# yibN – Uncharacterized protein YibN, Escherichia coli

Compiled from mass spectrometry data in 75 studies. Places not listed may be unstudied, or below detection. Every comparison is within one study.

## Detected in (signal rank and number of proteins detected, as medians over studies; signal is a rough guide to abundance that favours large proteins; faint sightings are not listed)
cultured cells (Escherichia coli with Escherichia virus T7)  rank 390 of 2700 (1 study)
cultured cells (Escherichia coli with Piromyces finnis)  rank 300 of 1600 (1 study)
bdelloplasts (Escherichia coli with Bdellovibrio bacteriovorus)  rank 230 of 670 (1 study)
cultured cells (Escherichia coli with Escherichia phage hildybeyeler)  rank 440 of 2400 (1 study)
cultured cells  rank 440 of 1700 (60 studies, middle half 340 to 540)
biofilm  rank 540 of 2100 (2 studies, 460 to 620)
cultured cells (Escherichia coli with Eggerthella lenta)  rank 460 of 1300 (1 study)
adhered cells  rank 500 of 1000 (1 study)
SNU-C5 cells (Homo sapiens with Escherichia coli)  rank 5300 of 9100 (1 study)

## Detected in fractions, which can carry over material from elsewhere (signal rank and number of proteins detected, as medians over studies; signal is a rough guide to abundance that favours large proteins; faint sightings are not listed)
cultured cells, Tris/Triton X-100-soluble fraction  rank 60 of 820 (1 study)
cultured cells, outer membrane  rank 42 of 400 (1 study)
cultured cells, 50S ribosomal particles  rank 87 of 860 (1 study)
cultured cells, 40S particles  rank 100 of 1000 (1 study)
cultured cells, membrane vesicles, gradient fraction 4  rank 170 of 2000 (1 study)
cultured cells, membrane vesicles, gradient fraction 5  rank 190 of 2000 (1 study)
cultured cells, insoluble fraction  rank 220 of 2000 (2 studies, 100 to 330)
cultured cells, inclusion bodies  rank 160 of 1100 (1 study)
cultured cells, membrane vesicles, gradient fraction 6  rank 220 of 2000 (1 study)
cultured cells, Tris/SDS-soluble fraction  rank 140 of 650 (1 study)
cultured cells, membranes  rank 220 of 1600 (2 studies, 180 to 260)
cultured cells, membrane vesicles, gradient fraction 3  rank 230 of 1600 (1 study)
cultured cells, 30S ribosomal particles  rank 220 of 1000 (1 study)
cultured cells, membrane vesicles, gradient fraction 7  rank 320 of 2000 (1 study)
cultured cells, protein aggregates  rank 380 of 2400 (1 study)
cultured cells, membrane vesicles, gradient fraction 8  rank 460 of 2000 (1 study)

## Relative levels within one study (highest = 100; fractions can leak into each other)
fractions of cultured cells: membrane vesicles, gradient fraction 4 100, membrane vesicles, gradient fraction 5 80, membrane vesicles, gradient fraction 3 71, membrane vesicles, gradient fraction 6 68, down to membrane vesicles 29
fractions of cultured cells: Tris/Triton X-100-soluble fraction 100, Tris/SDS-soluble fraction 33

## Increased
periplasmic hGH production (OmpA signal peptide) vs empty vector [Escherichia coli W3110 Δrha cells carrying a rhamnose-inducible expression vector, grown in LB]: 2.2-fold (n=3)
90 min outgrowth vs stationary phase (0 min) [Escherichia coli K-12 cells growing in LB]: 1.8-fold (n=2)
corramycin (0.125x MIC) vs DMSO [Escherichia coli ATCC 25922 cells grown in LB to early stationary phase]: 1.5-fold (n=4)

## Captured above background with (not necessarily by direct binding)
His-tagged SecYEG pull-down vs untagged SecYEG control, without cross-linking [TALON pull-downs of membrane extracts from Escherichia coli BL21 cells overexpressing SecYEG]: 16-fold (n=4)
PpiD-SPA pull-down vs control pull-down [anti-FLAG pull-downs of peptidisc-reconstituted membrane proteome from Escherichia coli K-12 cells]: 8.8-fold (n=6)
SecY-SPA pull-down vs control pull-down [anti-FLAG pull-downs of peptidisc-reconstituted membrane proteome from Escherichia coli K-12 cells]: 4.8-fold (n=3)

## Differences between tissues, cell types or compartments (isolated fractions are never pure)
Tris/Triton X-100-soluble fraction vs Tris-soluble fraction [Escherichia coli K-12 MG1655 cells grown in LB to early stationary phase]: quantified only in Triton-soluble (n=3)
Tris/SDS-soluble fraction vs Tris-soluble fraction [Escherichia coli K-12 MG1655 cells grown in LB to early stationary phase]: quantified only in SDS-soluble (n=3)